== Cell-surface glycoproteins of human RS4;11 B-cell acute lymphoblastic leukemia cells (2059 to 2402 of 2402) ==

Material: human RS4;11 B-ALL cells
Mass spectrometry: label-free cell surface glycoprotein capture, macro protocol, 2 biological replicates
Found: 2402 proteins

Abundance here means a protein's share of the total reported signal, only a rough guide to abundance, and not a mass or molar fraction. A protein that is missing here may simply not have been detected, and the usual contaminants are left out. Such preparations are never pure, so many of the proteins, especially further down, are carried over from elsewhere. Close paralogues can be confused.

gene,protein,share (ppm),detected in,annotated in
DDX31,ATP-dependent DNA helicase DDX31,8.1,2/2,nucleus and nucleolus
CDC27,Cell division cycle protein 27 homolog,8.1,2/2,nucleus and cytoplasm
LRRC47,Leucine-rich repeat-containing protein 47,8,2/2,
GET4,Golgi to ER traffic protein 4 homolog,8,1/2,cytoplasm and cytosol
ZAP70,Tyrosine-protein kinase ZAP-70,8,2/2,cytoplasm and cell membrane
SMC6,Structural maintenance of chromosomes protein 6,8,1/2,nucleus and chromosome
EIF2B2,Translation initiation factor eIF2B subunit beta,8,2/2,cytoplasm and cytosol
FADS1,Acyl-CoA (8-3)-desaturase,8,1/2,endoplasmic reticulum and mitochondrion
PLRG1,Pleiotropic regulator 1,8,2/2,nucleus
NUDT11/NUDT10/NUDT4,Diphosphoinositol polyphosphate phosphohydrolase 3-beta,7.9,2/2,cytoplasm
SREK1,Splicing regulatory glutamine/lysine-rich protein 1,7.9,2/2,nucleus
MRPS18A,Large ribosomal subunit protein mL66,7.9,1/2,mitochondrion
MBD3,Methyl-CpG-binding domain protein 3,7.8,2/2,nucleus and chromosome
ARPC2,Actin-related protein 2/3 complex subunit 2,7.8,2/2,cytoplasm and cytoskeleton
BRD3,Bromodomain-containing protein 3,7.8,1/2,nucleus and chromosome
MRPL1,Large ribosomal subunit protein uL1m,7.7,1/2,mitochondrion
PCDHGA12/PCDHGA5/PCDHGA7/…,Protocadherin gamma-A12,7.7,1/2,cell membrane
CDK6,Cyclin-dependent kinase 6,7.7,2/2,cytoplasm and nucleus
FDPS,Farnesyl pyrophosphate synthase,7.7,1/2,cytoplasm
FKBP4,Peptidyl-prolyl cis-trans isomerase FKBP4,7.7,1/2,cytoplasm and cytosol
ZNF668,Zinc finger protein 668,7.7,2/2,nucleus
TBC1D5,TBC1 domain family member 5,7.6,2/2,endosome membrane and cytoplasmic vesicle
NCAPD3,Condensin-2 complex subunit D3,7.6,1/2,nucleus
MIS18BP1,Mis18-binding protein 1,7.6,2/2,nucleus and chromosome
XKR4,XK-related protein 4,7.6,2/2,cell membrane
PITRM1,"Presequence protease, mitochondrial",7.5,1/2,mitochondrion
SRPK1,SRSF protein kinase 1,7.5,1/2,cytoplasm and nucleus
BOLA2,BolA-like protein 2,7.5,1/2,cytoplasm and nucleus
LIMD2,LIM domain-containing protein 2,7.5,2/2,cytoplasm and nucleus
UTP4,U3 small nucleolar RNA-associated protein 4 homolog,7.5,2/2,nucleus and nucleolus
CNOT7,CCR4-NOT transcription complex subunit 7,7.5,1/2,nucleus and cytoplasm
SLC12A4,Solute carrier family 12 member 4,7.5,2/2,cell membrane
DNTTIP2,Deoxynucleotidyltransferase terminal-interacting protein 2,7.5,2/2,nucleus and nucleolus
HCLS1,Hematopoietic lineage cell-specific protein,7.5,1/2,membrane and cytoplasm
TAF15,TATA-binding protein-associated factor 2N,7.4,1/2,nucleus and cytoplasm
ZNF280C,Zinc finger protein 280C,7.4,2/2,nucleus
TMEM161A,Transmembrane protein 161A,7.4,2/2,membrane
CORO1B,Coronin-1B,7.3,2/2,cytoplasm and cytoskeleton
NCAM2,Neural cell adhesion molecule 2,7.3,2/2,cell membrane
INTS8,Integrator complex subunit 8,7.3,2/2,nucleus and chromosome
SIGIRR,Single Ig IL-1-related receptor,7.3,1/2,membrane
ARPC3,Actin-related protein 2/3 complex subunit 3,7.3,2/2,cytoplasm and cytoskeleton
CDYL,Chromodomain Y-like protein,7.2,2/2,nucleus and chromosome
ATRX,Transcriptional regulator ATRX,7.2,2/2,nucleus and chromosome
DPYSL4,Dihydropyrimidinase-related protein 4,7.1,1/2,cytoplasm
TRIM33,E3 ubiquitin-protein ligase TRIM33,7.1,2/2,nucleus
TP53I11,Tumor protein p53-inducible protein 11,7.1,2/2,membrane
ALDH2,"Aldehyde dehydrogenase, mitochondrial",7.1,1/2,mitochondrion
ITFG1,T-cell immunomodulatory protein,7.1,1/2,secreted and membrane
TGOLN2,Trans-Golgi network integral membrane protein 2,7.1,2/2,cell membrane and Golgi
RARS2,"Probable arginine--tRNA ligase, mitochondrial",7,1/2,mitochondrion
SNX6,Sorting nexin-6,7,1/2,early endosome and early endosome membrane
VPS51,Vacuolar protein sorting-associated protein 51 homolog,7,2/2,Golgi and recycling endosome
DOCK11,Dedicator of cytokinesis protein 11,7,1/2,
BCR,Breakpoint cluster region protein,7,1/2,postsynaptic density and cell projection
ERBIN,Erbin,7,1/2,cell junction and hemidesmosome
SLC35B2,Adenosine 3'-phospho 5'-phosphosulfate transporter 1,7,2/2,Golgi
PHIP,PH-interacting protein,6.9,2/2,nucleus
FDXR,"NADPH:adrenodoxin oxidoreductase, mitochondrial",6.9,1/2,mitochondrion
SKIC3,Superkiller complex protein 3,6.9,1/2,cytoplasm and nucleus
HMCES,Abasic site processing protein HMCES,6.8,1/2,chromosome
MRPS30,Large ribosomal subunit protein mL65,6.8,1/2,mitochondrion
OGT,UDP-N-acetylglucosamine--peptide N-acetylglucosaminyltransferase 110 kDa subunit,6.8,2/2,nucleus and cytoplasm
CUL1,Cullin-1,6.7,2/2,
NAPA,Alpha-soluble NSF attachment protein,6.7,1/2,cell membrane
SUPV3L1,"ATP-dependent RNA helicase SUPV3L1, mitochondrial",6.7,1/2,nucleus and mitochondrion
AKAP17A,A-kinase anchor protein 17A,6.6,2/2,nucleus
IQSEC1,IQ motif and SEC7 domain-containing protein 1,6.6,1/2,cytoplasm and nucleus
MME,Neprilysin,6.6,1/2,cell membrane
GPAA1,GPI-anchor transamidase component GPAA1,6.6,1/2,endoplasmic reticulum
DHX36,ATP-dependent DNA/RNA helicase DHX36,6.6,2/2,nucleus and cytoplasm
ACVR1,Activin receptor type-1,6.6,1/2,membrane
RCL1,RNA 3'-terminal phosphate cyclase-like protein,6.6,1/2,nucleus and nucleolus
PHF14,PHD finger protein 14,6.6,2/2,nucleus and chromosome
DCAF13,DDB1- and CUL4-associated factor 13,6.6,1/2,nucleus and nucleolus
CHORDC1,Cysteine and histidine-rich domain-containing protein 1,6.5,1/2,
FHL1,Four and a half LIM domains protein 1,6.5,2/2,cytoplasm and nucleus
POLR1B,DNA-directed RNA polymerase I subunit RPA2,6.5,2/2,nucleus and nucleolus
ZNF316,Zinc finger protein 316,6.5,2/2,nucleus
TRMT1L,tRNA (guanine(27)-N(2))-dimethyltransferase,6.5,2/2,nucleus and nucleolus
ATP6V0D1,V-type proton ATPase subunit d 1,6.3,1/2,membrane and lysosome
FIS1,Mitochondrial fission 1 protein,6.3,2/2,mitochondrion and peroxisome
PKP1,Plakophilin-1,6.2,1/2,cell junction and desmosome
MAGED1,Melanoma-associated antigen D1,6.2,1/2,cytoplasm and cell membrane
PARK7,Parkinson disease protein 7,6.2,1/2,cell membrane and cytoplasm
CST7,Cystatin-F,6.1,2/2,secreted and cytoplasm
EFNA1,Ephrin-A1,6.1,1/2,cell membrane and secreted
USP5,Ubiquitin carboxyl-terminal hydrolase 5,6.1,1/2,cytoplasm and stress granule
PDPR,"Pyruvate dehydrogenase phosphatase regulatory subunit, mitochondrial",6.1,1/2,mitochondrion
TIMM29,Mitochondrial import inner membrane translocase subunit Tim29,6,1/2,mitochondrion
ACTN1,Alpha-actinin-1,5.9,2/2,cytoplasm and cytoskeleton
CBARP,Voltage-dependent calcium channel beta subunit-associated regulatory protein,5.9,1/2,cytoplasmic vesicle and secretory vesicle
PPP6R1,Serine/threonine-protein phosphatase 6 regulatory subunit 1,5.9,1/2,cytoplasm
ATP2A3,Sarcoplasmic/endoplasmic reticulum calcium ATPase 3,5.9,2/2,nucleus and endoplasmic reticulum
RBMX2,"RNA-binding motif protein, X-linked 2",5.9,1/2,nucleus
CNNM2,Metal transporter CNNM2,5.8,2/2,cell membrane
HSPA13,Heat shock 70 kDa protein 13,5.8,1/2,microsome and endoplasmic reticulum
LDAH,Lipid droplet-associated hydrolase,5.8,1/2,lipid droplet and endoplasmic reticulum
ITPR3,"Inositol 1,4,5-trisphosphate-gated calcium channel ITPR3",5.8,1/2,endoplasmic reticulum and cytoplasmic vesicle
PIGS,GPI-anchor transamidase component PIGS,5.8,1/2,endoplasmic reticulum
CERS6,Ceramide synthase 6,5.8,1/2,endoplasmic reticulum
BUD31,Protein BUD31 homolog,5.7,1/2,nucleus
SDK2,Protein sidekick-2,5.7,2/2,cell membrane and synapse
PTPN11,Tyrosine-protein phosphatase non-receptor type 11,5.7,1/2,cytoplasm and nucleus
NR2C2,Nuclear receptor subfamily 2 group C member 2,5.7,2/2,nucleus
ARHGEF6,Rho guanine nucleotide exchange factor 6,5.7,2/2,cell projection and lamellipodium
TMEM59,Transmembrane protein 59,5.6,2/2,late endosome membrane and lysosome
USP24,Ubiquitin carboxyl-terminal hydrolase 24,5.6,1/2,
NCOA5,Nuclear receptor coactivator 5,5.6,1/2,nucleus
NEK9,Serine/threonine-protein kinase Nek9,5.6,1/2,cytoplasm and nucleus
HMG20A,High mobility group protein 20A,5.6,1/2,nucleus
DTX3L,E3 ubiquitin-protein ligase DTX3L,5.5,1/2,cytoplasm and nucleus
CSK,Tyrosine-protein kinase CSK,5.5,1/2,cytoplasm and cell membrane
HDDC2,5'-deoxynucleotidase HDDC2,5.5,2/2,
ZNF770,Zinc finger protein 770,5.5,2/2,nucleus
GSR,"Glutathione reductase, mitochondrial",5.5,1/2,mitochondrion and cytoplasm
TRIM24,Transcription intermediary factor 1-alpha,5.5,2/2,nucleus and cytoplasm
HSD17B7,3-keto-steroid reductase/17-beta-hydroxysteroid dehydrogenase 7,5.5,1/2,endoplasmic reticulum
TONSL,Tonsoku-like protein,5.5,2/2,nucleus and chromosome
KAT6B,Histone acetyltransferase KAT6B,5.4,2/2,nucleus
QKI,KH domain-containing RNA-binding protein QKI,5.4,1/2,nucleus and cytoplasm
EED,Polycomb protein EED,5.4,1/2,nucleus and chromosome
ZNF281,Zinc finger protein 281,5.3,1/2,nucleus
TYW3,tRNA wybutosine-synthesizing protein 3 homolog,5.3,2/2,
XPO4,Exportin-4,5.3,1/2,cytoplasm and nucleus
PAK1IP1,p21-activated protein kinase-interacting protein 1,5.3,1/2,nucleus and nucleolus
PLEC,Plectin,5.2,2/2,cytoplasm and cytoskeleton
CLCN7,H(+)/Cl(-) exchange transporter 7,5.2,1/2,lysosome
CBS,Cystathionine beta-synthase,5.2,2/2,cytoplasm and nucleus
CDKAL1,Threonylcarbamoyladenosine tRNA methylthiotransferase,5.2,1/2,endoplasmic reticulum
FMNL2,Formin-like protein 2,5.2,2/2,cytoplasm
KIF18B,Kinesin-like protein KIF18B,5.2,2/2,nucleus and cytoplasm
SETX,Probable helicase senataxin,5.1,1/2,nucleus and nucleoplasm
CHTF18,Chromosome transmission fidelity protein 18 homolog,5.1,2/2,nucleus
CPD,Carboxypeptidase D,5,1/2,cell membrane
GRHPR,Glyoxylate reductase/hydroxypyruvate reductase,5,1/2,
KIF5B,Kinesin-1 heavy chain,5,1/2,cytoplasm and cytoskeleton
ADK,Adenosine kinase,4.9,2/2,nucleus and cytoplasm
CSNK2A2,Casein kinase II subunit alpha',4.9,1/2,nucleus and cytoplasm
CRIM1,Cysteine-rich motor neuron 1 protein,4.9,1/2,secreted and cell membrane
RRP1,Ribosomal RNA processing protein 1 homolog A,4.9,1/2,nucleus and nucleolus
TMEM43,Transmembrane protein 43,4.8,1/2,endoplasmic reticulum and nucleus
NRG3,"Pro-neuregulin-3, membrane-bound isoform",4.8,1/2,cell membrane and secreted
LAMTOR1,Ragulator complex protein LAMTOR1,4.7,1/2,lysosome and late endosome membrane
BMS1,Ribosome biogenesis protein BMS1 homolog,4.7,2/2,nucleus and nucleolus
PIK3R4,Phosphoinositide 3-kinase regulatory subunit 4,4.7,1/2,late endosome and cytoplasmic vesicle
MED23,Mediator of RNA polymerase II transcription subunit 23,4.7,2/2,nucleus
RHBDF2,Inactive rhomboid protein 2,4.7,1/2,endoplasmic reticulum and cell membrane
ERLEC1,Endoplasmic reticulum lectin 1,4.7,1/2,endoplasmic reticulum
DMAP1,DNA methyltransferase 1-associated protein 1,4.6,2/2,nucleus and cytoplasm
ZCCHC3,Zinc finger CCHC domain-containing protein 3,4.6,2/2,cytoplasm
FBXO45,F-box/SPRY domain-containing protein 1,4.6,2/2,secreted and postsynaptic cell membrane
BAG6,Large proline-rich protein BAG6,4.6,2/2,cytoplasm and cytosol
DNAJA4,DnaJ homolog subfamily A member 4,4.6,1/2,membrane
RNF138,E3 ubiquitin-protein ligase RNF138,4.6,1/2,chromosome
NIPBL,Nipped-B-like protein,4.6,2/2,nucleus and chromosome
SUMF2,Inactive C-alpha-formylglycine-generating enzyme 2,4.5,1/2,endoplasmic reticulum
TMEM9,Proton-transporting V-type ATPase complex assembly regulator TMEM9,4.5,2/2,lysosome and late endosome membrane
TMEM214,Transmembrane protein 214,4.5,1/2,endoplasmic reticulum
CHMP4B,Charged multivesicular body protein 4b,4.5,2/2,cytoplasm and cytosol
DPM3,Dolichol-phosphate mannosyltransferase subunit 3,4.5,2/2,endoplasmic reticulum
SAAL1,Protein SAAL1,4.4,1/2,nucleus
METTL15,12S rRNA N(4)-cytidine methyltransferase METTL15,4.4,2/2,mitochondrion
STOM,Stomatin,4.4,1/2,cell membrane and cytoplasm
BABAM2,BRISC and BRCA1-A complex member 2,4.4,1/2,cytoplasm and nucleus
PGM2,Phosphopentomutase,4.3,1/2,cytoplasm and cytosol
CTPS2,CTP synthase 2,4.3,2/2,
CBX4,E3 SUMO-protein ligase CBX4,4.3,1/2,nucleus
PPP1R12A,Protein phosphatase 1 regulatory subunit 12A,4.3,1/2,cytoplasm and cytoskeleton
LEMD3,Inner nuclear membrane protein Man1,4.2,1/2,nucleus
TTI1,TELO2-interacting protein 1 homolog,4.2,1/2,cytoplasm
WWP2,NEDD4-like E3 ubiquitin-protein ligase WWP2,4.2,1/2,nucleus
UXS1,UDP-glucuronic acid decarboxylase 1,4.2,1/2,Golgi
BAZ2A,Bromodomain adjacent to zinc finger domain protein 2A,4.1,2/2,nucleus and nucleolus
GALNT14,Polypeptide N-acetylgalactosaminyltransferase 14,4.1,1/2,Golgi
STK38,Serine/threonine-protein kinase 38,4.1,1/2,nucleus and cytoplasm
INTS3,Integrator complex subunit 3,4.1,1/2,nucleus and cytoplasm
MDGA2,MAM domain-containing glycosylphosphatidylinositol anchor protein 2,4.1,2/2,cell membrane
LSS,Lanosterol synthase,4,1/2,endoplasmic reticulum
GAPVD1,GTPase-activating protein and VPS9 domain-containing protein 1,4,1/2,membrane and endosome
P2RY1,P2Y purinoceptor 1,4,1/2,cell membrane
NPDC1,Neural proliferation differentiation and control protein 1,4,1/2,membrane
NUP62,Nuclear pore glycoprotein p62,4,1/2,nucleus and nuclear pore complex
ARAF/BRAF,Serine/threonine-protein kinase A-Raf,4,2/2,
NUDCD1,NudC domain-containing protein 1,4,2/2,cytoplasm and nucleus
ZNF184,Zinc finger protein 184,4,1/2,nucleus
CALCOCO2,Calcium-binding and coiled-coil domain-containing protein 2,3.9,1/2,cytoplasm and perinuclear region
CNOT2,CCR4-NOT transcription complex subunit 2,3.9,1/2,cytoplasm and nucleus
GMFG/GMFB,Glia maturation factor gamma,3.9,1/2,
ZNF219,Zinc finger protein 219,3.8,1/2,nucleus
LAT2,Linker for activation of T-cells family member 2,3.8,1/2,cell membrane
DVL2/DVL3,Segment polarity protein dishevelled homolog DVL-2,3.7,2/2,cell membrane and cytoplasm
ITM2B,Integral membrane protein 2B,3.7,1/2,Golgi and cell membrane
LRP1,Prolow-density lipoprotein receptor-related protein 1,3.6,1/2,cell membrane and membrane
SLC9A7,Sodium/hydrogen exchanger 7,3.6,2/2,Golgi and recycling endosome membrane
RRP7A,Ribosomal RNA-processing protein 7 homolog A,3.6,1/2,nucleus and nucleolus
PGM1,Phosphoglucomutase-1,3.6,1/2,cytoplasm
CDC7,Cell division cycle 7-related protein kinase,3.6,1/2,nucleus
THNSL1,Threonine synthase-like 1,3.6,1/2,
KIF15,Kinesin-like protein KIF15,3.5,1/2,cytoplasm and cytoskeleton
RBM3,RNA-binding protein 3,3.5,1/2,nucleus and cytoplasm
VPS26B,Vacuolar protein sorting-associated protein 26B,3.4,1/2,cytoplasm and membrane
LY9,T-lymphocyte surface antigen Ly-9,3.4,1/2,membrane and cell membrane
LYPLA1,Acyl-protein thioesterase 1,3.4,1/2,cytoplasm and cell membrane
NOL8,Nucleolar protein 8,3.4,2/2,nucleus and nucleolus
SYMPK,Symplekin,3.4,1/2,cytoplasm and cytoskeleton
FASTKD2,"FAST kinase domain-containing protein 2, mitochondrial",3.3,1/2,mitochondrion
ABHD16A,Phosphatidylserine lipase ABHD16A,3.3,1/2,membrane
CDC40,Pre-mRNA-processing factor 17,3.3,1/2,nucleus
ULBP3,UL16-binding protein 3,3.3,1/2,cell membrane
POLE,DNA polymerase epsilon catalytic subunit A,3.2,1/2,nucleus
SRGAP2,SLIT-ROBO Rho GTPase-activating protein 2,3.2,1/2,cell membrane and cell projection
MED1,Mediator of RNA polymerase II transcription subunit 1,3.2,1/2,nucleus
PPFIBP1,Liprin-beta-1,3.2,1/2,cytoplasm and cell cortex
TIMP1,Metalloproteinase inhibitor 1,3.2,1/2,secreted
SCAF1,"Splicing factor, arginine/serine-rich 19",3.1,1/2,nucleus
VAT1,Synaptic vesicle membrane protein VAT-1 homolog,3.1,1/2,cytoplasm and mitochondrion
CSTF1,Cleavage stimulation factor subunit 1,3.1,1/2,nucleus
CHD8,Chromodomain-helicase-DNA-binding protein 8,3,2/2,nucleus
RSBN1,Lysine-specific demethylase 9,3,1/2,nucleus
ATXN2,Ataxin-2,3,1/2,cytoplasm
TM7SF3,Transmembrane 7 superfamily member 3,3,1/2,cell membrane
CNTNAP2,Contactin-associated protein-like 2,3,1/2,membrane and cell projection
OTULIN,Ubiquitin thioesterase otulin,3,1/2,cytoplasm
ITCH,E3 ubiquitin-protein ligase Itchy homolog,2.9,1/2,cell membrane and cytoplasm
MCMBP,Mini-chromosome maintenance complex-binding protein,2.9,1/2,nucleus
ZFP1,Zinc finger protein 1 homolog,2.9,2/2,nucleus
CDCA7,Cell division cycle-associated protein 7,2.9,1/2,nucleus and cytoplasm
ASNS,Asparagine synthetase [glutamine-hydrolyzing],2.9,1/2,
POLR2I,DNA-directed RNA polymerase II subunit RPB9,2.9,1/2,nucleus and nucleolus
LAPTM4B,Lysosomal-associated transmembrane protein 4B,2.9,1/2,endomembrane system and late endosome membrane
ATAD5,ATPase family AAA domain-containing protein 5,2.9,2/2,nucleus
BRAT1,Integrator complex assembly factor BRAT1,2.9,1/2,nucleus and cytoplasm
CLN5,Bis(monoacylglycero)phosphate synthase CLN5,2.9,1/2,lysosome and membrane
MCOLN1,Mucolipin-1,2.9,1/2,late endosome membrane and lysosome
PI4KA,Phosphatidylinositol 4-kinase alpha,2.8,1/2,cytoplasm and cell membrane
SACS,Sacsin,2.8,1/2,cytoplasm
NF1,Neurofibromin,2.8,2/2,nucleus and nucleolus
CCDC51,Mitochondrial potassium channel,2.8,1/2,mitochondrion
FCMR,Immunoglobulin mu Fc receptor,2.8,2/2,cell membrane and early endosome membrane
DYM,Dymeclin,2.8,1/2,cytoplasm and Golgi
PRPSAP1,Phosphoribosyl pyrophosphate synthase-associated protein 1,2.8,1/2,
FAM171B,Protein FAM171B,2.7,1/2,cytoplasmic granule and membrane
ZNF92/ZNF735/ZNF506/…,Zinc finger protein 92,2.7,1/2,nucleus
ZDHHC13/ZDHHC17,Palmitoyltransferase ZDHHC13,2.7,1/2,Golgi and cytoplasmic vesicle membrane
ANAPC1,Anaphase-promoting complex subunit 1,2.6,1/2,
RPTOR,Regulatory-associated protein of mTOR,2.6,1/2,lysosome and cytoplasm
INTS11,Integrator complex subunit 11,2.6,1/2,nucleus and cytoplasm
PTK2,Focal adhesion kinase 1,2.6,1/2,cell junction and focal adhesion
GAA,Lysosomal alpha-glucosidase,2.6,1/2,lysosome
ARHGAP4,Rho GTPase-activating protein 4,2.5,1/2,cytoplasm
PCMTD1,Protein-L-isoaspartate O-methyltransferase domain-containing protein 1,2.5,1/2,cytoplasm and membrane
TENM4,Teneurin-4,2.5,2/2,cell membrane and cell projection
MYO1C,Unconventional myosin-Ic,2.5,1/2,cytoplasm and nucleus
SMAD4,Mothers against decapentaplegic homolog 4,2.5,1/2,cytoplasm and nucleus
PLPP6,Polyisoprenoid diphosphate/phosphate phosphohydrolase PLPP6,2.4,1/2,endoplasmic reticulum and nucleus
NCBP2,Nuclear cap-binding protein subunit 2,2.4,1/2,nucleus and cytoplasm
IGLON5,IgLON family member 5,2.4,1/2,secreted
KCNMA1,Calcium-activated potassium channel subunit alpha-1,2.3,2/2,cell membrane
TTC27,Tetratricopeptide repeat protein 27,2.3,1/2,
CDC16,Cell division cycle protein 16 homolog,2.3,1/2,cytoplasm and cytoskeleton
EHD4,EH domain-containing protein 4,2.3,1/2,early endosome membrane and recycling endosome membrane
ACAD10,Acyl-CoA dehydrogenase family member 10,2.3,1/2,
PDXP,Chronophin,2.3,1/2,cytoplasm and cytosol
INTS12,Integrator complex subunit 12,2.2,1/2,nucleus
SUPT6H,Transcription elongation factor SPT6,2.2,1/2,nucleus
PSMB6,Proteasome subunit beta type-6,2.2,1/2,cytoplasm and nucleus
ETFDH,"Electron transfer flavoprotein-ubiquinone oxidoreductase, mitochondrial",2.2,1/2,mitochondrion
VPS13A,Intermembrane lipid transfer protein VPS13A,2.2,1/2,mitochondrion and endoplasmic reticulum
PPFIA1/PPFIA2/PPFIA4/…,Liprin-alpha-1,2.2,1/2,cytoplasm and cell cortex
RAP1GDS1,Rap1 GTPase-GDP dissociation stimulator 1,2.2,1/2,cytoplasm and cytosol
HASPIN,Serine/threonine-protein kinase haspin,2.2,1/2,nucleus and chromosome
ADRM1,Proteasomal ubiquitin receptor ADRM1,2.2,1/2,cytoplasm and nucleus
PRPSAP2,Phosphoribosyl pyrophosphate synthase-associated protein 2,2.2,1/2,
MAP3K1,Mitogen-activated protein kinase kinase kinase 1,2.1,1/2,
NACC1/NACC2,Nucleus accumbens-associated protein 1,2.1,1/2,nucleus and cytoplasm
NDUFAF1,"Complex I intermediate-associated protein 30, mitochondrial",2.1,1/2,mitochondrion
MARK2,Serine/threonine-protein kinase MARK2,2.1,1/2,cell membrane and cytoplasm
WRNIP1,ATPase WRNIP1,2.1,1/2,nucleus and cytoplasm
COG4,Conserved oligomeric Golgi complex subunit 4,2,2/2,cytoplasm and cytosol
ABCB4/ABCB1,Phosphatidylcholine translocator ABCB4,2,1/2,cell membrane and apical cell membrane
GPR107,Protein GPR107,2,1/2,cell membrane and Golgi
SEC23B,Protein transport protein Sec23B,2,1/2,cytoplasmic vesicle and copii-coated vesicle membrane
COQ8A,"Atypical kinase COQ8A, mitochondrial",1.9,1/2,mitochondrion
HPS6,BLOC-2 complex member HPS6,1.9,1/2,microsome membrane and cytoplasm
RBBP6,E3 ubiquitin-protein ligase RBBP6,1.9,1/2,nucleus and nucleolus
ERF,ETS domain-containing transcription factor ERF,1.8,1/2,nucleus
MTFR1L,Mitochondrial fission regulator 1-like,1.8,1/2,mitochondrion
LAPTM5,Lysosomal-associated transmembrane protein 5,1.8,1/2,lysosome
HMGCR,3-hydroxy-3-methylglutaryl-coenzyme A reductase,1.8,1/2,endoplasmic reticulum and peroxisome
MRPL30,Large ribosomal subunit protein uL30m,1.8,1/2,mitochondrion
APBB1IP,Amyloid beta A4 precursor protein-binding family B member 1-interacting protein,1.8,1/2,cell membrane and cell projection
YLPM1,YLP motif-containing protein 1,1.8,1/2,nucleus
KMT2A,Histone-lysine N-methyltransferase 2A,1.7,1/2,nucleus
LRP8,Low-density lipoprotein receptor-related protein 8,1.7,1/2,cell membrane and secreted
ITGAL,Integrin alpha-L,1.7,1/2,cell membrane
MAP1B,Microtubule-associated protein 1B,1.7,1/2,cytoplasm and cytoskeleton
TST,Thiosulfate sulfurtransferase,1.6,1/2,mitochondrion
FANCD2,Fanconi anemia group D2 protein,1.6,1/2,nucleus
MCAT,"Malonyl-CoA-acyl carrier protein transacylase, mitochondrial",1.6,1/2,mitochondrion
MYB,Transcriptional activator Myb,1.6,1/2,nucleus
ZFP91,E3 ubiquitin-protein ligase ZFP91,1.6,1/2,nucleus
EXOC4,Exocyst complex component 4,1.5,1/2,midbody and midbody ring
CD34,Hematopoietic progenitor cell antigen CD34,1.5,1/2,membrane
ADGRE2,Adhesion G protein-coupled receptor E2,1.5,1/2,cell membrane and cell projection
TRMT1,tRNA (guanine(26)-N(2))-dimethyltransferase,1.5,1/2,mitochondrion and nucleus
IPO8,Importin-8,1.3,1/2,cytoplasm and nucleus
NUP35,Nucleoporin NUP35,1.3,1/2,nucleus and nuclear pore complex
CSTF3,Cleavage stimulation factor subunit 3,1.3,1/2,nucleus
IGBP1,Immunoglobulin-binding protein 1,1.3,1/2,cytoplasm
LRRC41,Leucine-rich repeat-containing protein 41,1.2,1/2,
POLA1,DNA polymerase alpha catalytic subunit,1.2,1/2,nucleus and cytoplasm
AKAP1,"A-kinase anchor protein 1, mitochondrial",1.2,1/2,mitochondrion
HYCC1,Hyccin,1.2,1/2,cytoplasm and cytosol
BRCC3,Lys-63-specific deubiquitinase BRCC36,1.1,1/2,nucleus and cytoplasm
SPINT2,Kunitz-type protease inhibitor 2,1.1,1/2,cell membrane and cytoplasm
AHDC1,Transcription factor Gibbin,1.1,1/2,nucleus and chromosome
WDR77,Methylosome protein WDR77,1.1,1/2,nucleus and cytoplasm
PDE7A,"High affinity 3',5'-cyclic-AMP phosphodiesterase 7A",1,1/2,cytoplasm and cytosol
NGDN,Neuroguidin,1,1/2,nucleus and nucleolus
TBC1D15,TBC1 domain family member 15,1,1/2,cytoplasm
PHF3,PHD finger protein 3,1,1/2,
ITPRIP,"Inositol 1,4,5-trisphosphate receptor-interacting protein",0.93,1/2,cell membrane and nucleus
MAP7D1,MAP7 domain-containing protein 1,0.9,1/2,cytoplasm and cytoskeleton
NIT2,Omega-amidase NIT2,0.89,1/2,cytoplasm
FBXW11/BTRC,F-box/WD repeat-containing protein 11,0.88,1/2,cytoplasm and nucleus
KANSL2,KAT8 regulatory NSL complex subunit 2,0.86,1/2,nucleus and mitochondrion
AGPAT3,1-acyl-sn-glycerol-3-phosphate acyltransferase gamma,0.81,1/2,endoplasmic reticulum and nucleus
POLR1F,DNA-directed RNA polymerase I subunit RPA43,0.8,1/2,nucleus and nucleolus
THOC5,THO complex subunit 5,0.79,1/2,nucleus and cytoplasm
ZNF696,Zinc finger protein 696,0.75,1/2,nucleus
PELO,Protein pelota homolog,0.74,1/2,cytoplasm
AKAP9,A-kinase anchor protein 9,0.71,1/2,Golgi and cytoplasm
RNF5,E3 ubiquitin-protein ligase RNF5,0.68,1/2,cell membrane and mitochondrion
STUB1,E3 ubiquitin-protein ligase CHIP,0.67,1/2,cytoplasm and nucleus
POP4,Ribonuclease P protein subunit p29,0.66,1/2,nucleus and nucleolus
NRDE2,Nuclear exosome regulator NRDE2,0.66,1/2,nucleus and nucleolus
LRBA,Lipopolysaccharide-responsive and beige-like anchor protein,0.62,1/2,cell membrane and endoplasmic reticulum
MIDEAS,Mitotic deacetylase-associated SANT domain protein,0.6,1/2,nucleus
MYO5C/MYO5B/MYO5A,Unconventional myosin-Vc,0.57,1/2,
MAGED2,Melanoma-associated antigen D2,0.53,1/2,
CUL5,Cullin-5,0.53,1/2,nucleus
ZNF644,Zinc finger protein 644,0.46,1/2,nucleus
SMC5,Structural maintenance of chromosomes protein 5,0.41,1/2,nucleus and chromosome